**CSI2, Chitin synthase 3 complex protein CSI2, Saccharomyces cerevisiae**

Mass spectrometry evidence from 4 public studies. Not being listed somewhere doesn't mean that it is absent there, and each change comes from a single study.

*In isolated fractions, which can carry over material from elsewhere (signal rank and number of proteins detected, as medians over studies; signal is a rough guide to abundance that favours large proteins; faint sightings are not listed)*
• cultured cells, polysome fraction F4 | #230 of 810 (1 study)

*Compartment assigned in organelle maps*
• vacuole | yeast cells

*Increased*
• 0.45 mM H2O2 (15 min) vs untreated, monosome fraction, in sucrose gradient fractions of formaldehyde-crosslinked cytoplasmic extracts from Saccharomyces cerevisiae BY4741 cells: 3.9× (n=4)
• 10 mM 3-AT (15 min) vs untreated, monosome fraction, in sucrose gradient fractions of formaldehyde-crosslinked cytoplasmic extracts from Saccharomyces cerevisiae BY4741 cells: 4.1× (n=4)
• 8 mM DTT (2 h) vs untreated, in whole-cell homogenate of Saccharomyces cerevisiae (strain SSY122) cells grown in SCD medium: quantified only in DTT (n=3)

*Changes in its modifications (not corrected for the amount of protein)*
• S225 phosphorylation (Q08054): nitrogen starvation vs exponential growth, wild type, in Saccharomyces cerevisiae wild-type cells grown in synthetic dextrose complete medium: 3.9× lower (n=6)
• S330 phosphorylation (Q08054): rapamycin for 1 h vs untreated, in npr1 deletion cells, in Saccharomyces cerevisiae cells grown in synthetic dextrose complete medium: 2× lower (n=3)
• S330 phosphorylation (Q08054): nitrogen starvation vs exponential growth, wild type, in Saccharomyces cerevisiae wild-type cells grown in synthetic dextrose complete medium: 2.9× lower (n=6)